CMC1 (COX assembly mitochondrial protein), Saccharomyces cerevisiae

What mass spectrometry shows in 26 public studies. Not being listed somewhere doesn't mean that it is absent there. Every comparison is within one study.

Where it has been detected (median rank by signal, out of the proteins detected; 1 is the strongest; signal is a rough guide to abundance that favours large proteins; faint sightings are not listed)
- colonies: no. 1700 of 2500 (1 study)
- cultured cells: no. 2200 of 4000 (18 studies, middle half 1300 to 2700)

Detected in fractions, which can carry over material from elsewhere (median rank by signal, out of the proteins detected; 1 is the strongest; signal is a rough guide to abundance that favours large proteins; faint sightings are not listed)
- cultured cells, mitochondria: no. 600 of 2600 (3 studies, 230 to 720)

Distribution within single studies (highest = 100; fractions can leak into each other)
- fractions of cultured cells: 3,000 g pellet 100, 1,000 g pellet 91, 6,000 g pellet 14, 78,000 g pellet 3, down to 24,000 g pellet 1

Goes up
- wild-type Saccharomyces cerevisiae cells grown in SCD medium; rpn4 deletion vs wild type, both untreated: 1.6-fold (n=4)

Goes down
- wild-type Saccharomyces cerevisiae cells grown in SCD medium; tunicamycin (4 h) vs untreated, in rpn4 deletion cells: 1.6-fold (n=4)
- Saccharomyces cerevisiae cells grown in synthetic complete glucose medium; ups1Δ vs wild type: 2.1-fold (n=4)
- diploid SK1 budding yeast cells; 5 h vs 0 h in sporulation medium: 1.7-fold (n=3)
- diploid SK1 budding yeast cells; 10 h vs 0 h in sporulation medium: 1.5-fold (n=3)
- Saccharomyces cerevisiae BY4741 cells; 2 h glycerol at 37°C vs glucose, wild type: 1.6-fold (n=4)
- whole-cell homogenate of Saccharomyces cerevisiae (strain SSY122) cells grown in SCD medium; 8 mM DTT (2 h) vs untreated: quantified only in untreated (n=3)
- mitochondria isolated from Saccharomyces cerevisiae YPH499 cells; 37 °C vs 23 °C in wild type: 2.1-fold (n=4)

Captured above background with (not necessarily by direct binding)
- streptavidin pull-downs of biotinylated proteins from isolated mitochondria of Saccharomyces cerevisiae; intermembrane space APEX vs no APEX, wild type: 4-fold (n=4)